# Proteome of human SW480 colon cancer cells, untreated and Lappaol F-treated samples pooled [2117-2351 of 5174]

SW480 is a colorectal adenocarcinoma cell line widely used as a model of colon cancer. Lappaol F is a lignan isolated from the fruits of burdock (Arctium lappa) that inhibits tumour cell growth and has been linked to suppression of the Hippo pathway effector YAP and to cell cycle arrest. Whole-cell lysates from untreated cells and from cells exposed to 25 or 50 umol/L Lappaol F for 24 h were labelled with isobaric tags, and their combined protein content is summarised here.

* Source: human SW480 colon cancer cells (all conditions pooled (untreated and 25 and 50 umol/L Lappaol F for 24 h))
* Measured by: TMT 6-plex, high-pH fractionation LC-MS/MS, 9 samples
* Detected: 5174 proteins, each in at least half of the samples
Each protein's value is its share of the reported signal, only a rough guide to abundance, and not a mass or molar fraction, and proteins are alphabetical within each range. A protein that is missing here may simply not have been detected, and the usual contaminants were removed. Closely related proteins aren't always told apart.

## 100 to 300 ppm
Gene	Description
AAR2	Protein AAR2 homolog
AARS2	Alanine--tRNA ligase, mitochondrial
ABRACL	Costars family protein ABRACL
ABT1	Activator of basal transcription 1
ACP1	Low molecular weight phosphotyrosine protein phosphatase
ADAM15	Disintegrin and metalloproteinase domain-containing protein 15
ADD1	Alpha-adducin
AHCYL1	S-adenosylhomocysteine hydrolase-like protein 1
AK1	Adenylate kinase isoenzyme 1
AKAP9	A-kinase anchor protein 9
ALDH16A1	Aldehyde dehydrogenase family 16 member A1
ALDH2	Aldehyde dehydrogenase, mitochondrial
ANKMY2	Ankyrin repeat and MYND domain-containing protein 2
AP3S1	AP-3 complex subunit sigma-1
APIP	Methylthioribulose-1-phosphate dehydratase
ARFGEF2	Brefeldin A-inhibited guanine nucleotide-exchange protein 2
ARPC4	Actin-related protein 2/3 complex subunit 4
ASCC3	Activating signal cointegrator 1 complex subunit 3
ASH2L	Set1/Ash2 histone methyltransferase complex subunit ASH2
ATG4B	Cysteine protease ATG4B
ATP13A1	Endoplasmic reticulum transmembrane helix translocase
AUP1	Lipid droplet-regulating VLDL assembly factor AUP1
BNIP1	Vesicle transport protein SEC20
BTAF1	TATA-binding protein-associated factor 172
CASK	Peripheral plasma membrane protein CASK
CAV1	Caveolin-1
CC2D1B	Coiled-coil and C2 domain-containing protein 1B
CDCA7L	Cell division cycle-associated 7-like protein
CDCP1	CUB domain-containing protein 1
CHMP1A	Charged multivesicular body protein 1a
COG3	Conserved oligomeric Golgi complex subunit 3
COMMD3	COMM domain-containing protein 3
COPS7A	COP9 signalosome complex subunit 7a
CSRP2	Cysteine and glycine-rich protein 2
CTDP1	RNA polymerase II subunit A C-terminal domain phosphatase
CTSA	Lysosomal protective protein
CUX1	Homeobox protein cut-like 1
DCTPP1	dCTP pyrophosphatase 1
DDX51	ATP-dependent RNA helicase DDX51
DHX36	ATP-dependent DNA/RNA helicase DHX36
DNAJC1	DnaJ homolog subfamily C member 1
DPM1	Dolichol-phosphate mannosyltransferase subunit 1
DYNLL2	Dynein light chain 2, cytoplasmic
EARS2	Nondiscriminating glutamyl-tRNA synthetase EARS2, mitochondrial
EDC3	Enhancer of mRNA-decapping protein 3
EGLN1	Egl nine homolog 1
EHHADH	Peroxisomal bifunctional enzyme
EHMT2	Histone-lysine N-methyltransferase EHMT2
EIF3K	Eukaryotic translation initiation factor 3 subunit K
EML3	Echinoderm microtubule-associated protein-like 3
ENOPH1	Enolase-phosphatase E1
EPHX1	Epoxide hydrolase 1
EPS8L2	Epidermal growth factor receptor kinase substrate 8-like protein 2
ERCC6L	DNA excision repair protein ERCC-6-like
ESRP1	Epithelial splicing regulatory protein 1
EXOC5	Exocyst complex component 5
FAM83H	Protein FAM83H
FBXL18	F-box/LRR-repeat protein 18
FBXO7	F-box only protein 7
FMR1	Fragile X messenger ribonucleoprotein 1
FN3KRP	Ketosamine-3-kinase
FNBP1	Formin-binding protein 1
FRG1	Protein FRG1
GABARAPL2	Gamma-aminobutyric acid receptor-associated protein-like 2
GBA1	Lysosomal acid glucosylceramidase
GCSH	Glycine cleavage system H protein, mitochondrial
GINS2	DNA replication complex GINS protein PSF2
GIT1	ARF GTPase-activating protein GIT1
GLB1	Beta-galactosidase
GLIPR2	Golgi-associated plant pathogenesis-related protein 1
GLMN	Glomulin
GNL3L	Guanine nucleotide-binding protein-like 3-like protein
GOLGA5	Golgin subfamily A member 5
GPHN	Gephyrin
GSK3A	Glycogen synthase kinase-3 alpha
GTF3C5	General transcription factor 3C polypeptide 5
GTPBP10	GTP-binding protein 10
HDHD5	Haloacid dehalogenase-like hydrolase domain-containing 5
HEXA	Beta-hexosaminidase subunit alpha
HGH1	Protein HGH1 homolog
HMCES	Abasic site processing protein HMCES
HNRNPH2	Heterogeneous nuclear ribonucleoprotein H2
HTATIP2	Protein HTATIP2
IKBIP	Inhibitor of nuclear factor kappa-B kinase-interacting protein
IMP3	U3 small nucleolar ribonucleoprotein protein IMP3
INTS13	Integrator complex subunit 13
INTS5	Integrator complex subunit 5
ISCU	Iron-sulfur cluster assembly enzyme ISCU
IST1	IST1 homolog
KIAA1671	Uncharacterized protein KIAA1671
KIF15	Kinesin-like protein KIF15
KIFC1	Kinesin-like protein KIFC1
KNL1	Outer kinetochore KNL1 complex subunit KNL1
KPNA6	Importin subunit alpha-7
KRI1	Protein KRI1 homolog
LMAN2	Vesicular integral-membrane protein VIP36
LPCAT1	Lysophosphatidylcholine acyltransferase 1
LRWD1	Leucine-rich repeat and WD repeat-containing protein 1
LSM14B	Protein LSM14 homolog B
LSS	Lanosterol synthase
LTV1	Protein LTV1 homolog
MACROH2A2	Core histone macro-H2A.2
MAD2L1	Mitotic spindle assembly checkpoint protein MAD2A
MAN1A1	Mannosyl-oligosaccharide 1,2-alpha-mannosidase IA
MAN2A1	Alpha-mannosidase 2
MAP7D1	MAP7 domain-containing protein 1
MAPK14	Mitogen-activated protein kinase 14
ME2	NAD-dependent malic enzyme, mitochondrial
MGME1	Mitochondrial genome maintenance exonuclease 1
MID1	E3 ubiquitin-protein ligase Midline-1
MINPP1	Multiple inositol polyphosphate phosphatase 1
MLEC	Malectin
MRPL2	Large ribosomal subunit protein uL2m
MRPL24	Large ribosomal subunit protein uL24m
MRPL40	Large ribosomal subunit protein mL40
MRPL43	Large ribosomal subunit protein mL43
MRPL49	Large ribosomal subunit protein mL49
MRPS17	Small ribosomal subunit protein uS17m
NAB2	NGFI-A-binding protein 2
NDRG3	Protein NDRG3
NDUFB7	NADH dehydrogenase [ubiquinone] 1 beta subcomplex subunit 7
NDUFS5	NADH dehydrogenase [ubiquinone] iron-sulfur protein 5
NEDD8	Ubiquitin-like protein NEDD8
NOM1	Nucleolar MIF4G domain-containing protein 1
NOP10	H/ACA ribonucleoprotein complex subunit 3
NSDHL	Sterol-4-alpha-carboxylate 3-dehydrogenase, decarboxylating
NUDCD3	NudC domain-containing protein 3
OGFOD1	Prolyl 3-hydroxylase OGFOD1
ORC4	Origin recognition complex subunit 4
OXSR1	Serine/threonine-protein kinase OSR1
PACSIN3	Protein kinase C and casein kinase substrate in neurons protein 3
PANK4	4'-phosphopantetheine phosphatase
PAXBP1	PAX3- and PAX7-binding protein 1
PDCD10	Programmed cell death protein 10
PDS5B	Sister chromatid cohesion protein PDS5 homolog B
PFDN4	Prefoldin subunit 4
PFDN6	Prefoldin subunit 6
PHC2	Polyhomeotic-like protein 2
PHLDB2	Pleckstrin homology-like domain family B member 2
PLCH1	1-phosphatidylinositol 4,5-bisphosphate phosphodiesterase eta-1
PLPBP	Pyridoxal phosphate homeostasis protein
PML	Protein PML
POLD2	DNA polymerase delta subunit 2
POLDIP2	Polymerase delta-interacting protein 2
PPM1A	Protein phosphatase 1A
PPP1R13L	RelA-associated inhibitor
PPP2R1B	Serine/threonine-protein phosphatase 2A 65 kDa regulatory subunit A beta isoform
PPP6C	Serine/threonine-protein phosphatase 6 catalytic subunit
PQBP1	Polyglutamine-binding protein 1
PRIM1	DNA primase small subunit
PSMD7	26S proteasome non-ATPase regulatory subunit 7
PSME4	Proteasome activator complex subunit 4
PTPA	Serine/threonine-protein phosphatase 2A activator
PUS1	Pseudouridylate synthase 1 homolog
PYCR2	Pyrroline-5-carboxylate reductase 2
QDPR	Dihydropteridine reductase
QRICH1	Transcriptional regulator QRICH1
RAD18	E3 ubiquitin-protein ligase RAD18
RBBP5	Retinoblastoma-binding protein 5
RBM34	RNA-binding protein 34
RNF114	E3 ubiquitin-protein ligase RNF114
RNF2	E3 ubiquitin-protein ligase RING2
RPS26/RPS26P11	Small ribosomal subunit protein eS26
RPS29	Small ribosomal subunit protein uS14
RPS6KB1	Ribosomal protein S6 kinase beta-1
RPTOR	Regulatory-associated protein of mTOR
RRN3	RNA polymerase I-specific transcription initiation factor RRN3
SCAF1	Splicing factor, arginine/serine-rich 19
SEC24B	Protein transport protein Sec24B
SEC24D	Protein transport protein Sec24D
SEL1L	Protein sel-1 homolog 1
SF3B4	Splicing factor 3B subunit 4
SH3BGRL	Adapter SH3BGRL
SH3GLB1	Endophilin-B1
SLC27A4	Long-chain fatty acid transport protein 4
SLC2A1	Solute carrier family 2, facilitated glucose transporter member 1
SLC4A1AP	Kanadaptin
SLU7	Pre-mRNA-splicing factor SLU7
SMARCB1	SWI/SNF-related matrix-associated actin-dependent regulator of chromatin subfamily B member 1
SMARCD2	SWI/SNF-related matrix-associated actin-dependent regulator of chromatin subfamily D member 2
SMARCE1	SWI/SNF-related matrix-associated actin-dependent regulator of chromatin subfamily E member 1
SMG8	Nonsense-mediated mRNA decay factor SMG8
SMTN	Smoothelin
SNAP23	Synaptosomal-associated protein 23
SNRPA	U1 small nuclear ribonucleoprotein A
SNRPC	U1 small nuclear ribonucleoprotein C
SNX3	Sorting nexin-3
SOD2	Superoxide dismutase [Mn], mitochondrial
SPAST	Spastin
SPCS3	Signal peptidase complex subunit 3
SPEN	Msx2-interacting protein
SREK1	Splicing regulatory glutamine/lysine-rich protein 1
SRP19	Signal recognition particle 19 kDa protein
SRSF4	Serine/arginine-rich splicing factor 4
SSU72	RNA polymerase II subunit A C-terminal domain phosphatase SSU72
STRN3	Striatin-3
STRN4	Striatin-4
STX7	Syntaxin-7
SUN1	SUN domain-containing protein 1
SURF1	Surfeit locus protein 1
SURF6	Surfeit locus protein 6
SWAP70	Switch-associated protein 70
TAF6	Transcription initiation factor TFIID subunit 6
TANK	TRAF family member-associated NF-kappa-B activator
TBC1D9B	TBC1 domain family member 9B
TCAF1	TRPM8 channel-associated factor 1
TEX264	Testis-expressed protein 264
TIMM13	Mitochondrial import inner membrane translocase subunit Tim13
TIMM50	Mitochondrial import inner membrane translocase subunit TIM50
TMA16	Translation machinery-associated protein 16
TMED7	Transmembrane emp24 domain-containing protein 7
TMEM214	Transmembrane protein 214
TMEM43	Transmembrane protein 43
TNPO3	Transportin-3
TRMT5	tRNA (guanine(37)-N(1))-methyltransferase
TUBB1	Tubulin beta-1 chain
TUBB4A	Tubulin beta-4A chain
TXLNG	Gamma-taxilin
TXNDC17	Thioredoxin domain-containing protein 17
TYMS	Thymidylate synthase
UBE2Z	Ubiquitin-conjugating enzyme E2 Z
UBXN4	UBX domain-containing protein 4
UCK2	Uridine-cytidine kinase 2
URB1	Nucleolar pre-ribosomal-associated protein 1
URB2	Unhealthy ribosome biogenesis protein 2 homolog
UTP11	Probable U3 small nucleolar RNA-associated protein 11
VIRMA	Protein virilizer homolog
VPS28	Vacuolar protein sorting-associated protein 28 homolog
VSNL1	Visinin-like protein 1
WAPL	Wings apart-like protein homolog
WNK1	Serine/threonine-protein kinase WNK1
WTAP	Pre-mRNA-splicing regulator WTAP
ZMPSTE24	CAAX prenyl protease 1 homolog
ZNF598	E3 ubiquitin-protein ligase ZNF598
ZNG1B/ZNG1A/ZNG1E/…	Zinc-regulated GTPase metalloprotein activator 1B